== Mus musculus Meis1 – Homeobox protein Meis1 ==

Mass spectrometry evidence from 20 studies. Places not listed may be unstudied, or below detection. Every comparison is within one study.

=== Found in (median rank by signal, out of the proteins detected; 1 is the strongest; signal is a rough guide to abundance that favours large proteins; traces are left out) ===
- ovary | #750 of 7900 (1 study)
- neural progenitor cells | #1800 of 6300 (1 study)
- pancreatic epithelial cells | #1800 of 5400 (1 study)
- head | #2700 of 5800 (1 study)
- neuroblastoma tumor | #3300 of 8200 (2 studies, 2600 to 4000)
- retina | #2800 of 5800 (3 studies, 2800 to 4000)
- cardiac outflow tract | #3100 of 6200 (1 study)
- somites | #3500 of 7500 (1 study)
- stomach | #4100 of 7700 (3 studies, 2800 to 4500)
- heart | #3900 of 5900 (2 studies, 3100 to 4800)
- lung | #4800 of 8400 (3 studies, 3400 to 6100)
- blood progenitor cells | #4900 of 8300 (1 study)
- hepatoma cells | #5000 of 8600 (1 study)
- NIH-3T3 cells | #4500 of 6800 (1 study)
- anterior presomitic mesoderm | #4800 of 7500 (1 study)

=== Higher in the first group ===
- 96 h vs 0 h, in mouse embryonic stem cell-derived gastruloids: quantified only in 96 h (n=3)
- 120 h vs 0 h, in mouse embryonic stem cell-derived gastruloids: quantified only in 120 h (n=3)
- cold (5 °C) vs thermoneutral (30 °C), 3 weeks, in subcutaneous white adipose tissue of male C57BL/6J mice: 1.8-fold (n=5)

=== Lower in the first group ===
- 4 weeks vs 1 week of age, in brain of C57BL/6J mice: 1.7-fold (n=9)
- 4 weeks vs 1 week of age, in kidney of C57BL/6J mice: 4.8-fold (n=10)
- Slc6a6 (TauT) knockout vs wild type, in Lin-negative leukemia stem cells sorted from spleens of leukemic mice: 1.6-fold (n=5)

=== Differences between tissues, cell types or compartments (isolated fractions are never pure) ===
- somites vs anterior PSM at timepoint 1, in Mus musculus: 1.9-fold higher (n=4)
- somites vs anterior PSM at timepoint 2, in Mus musculus: 1.9-fold higher (n=4)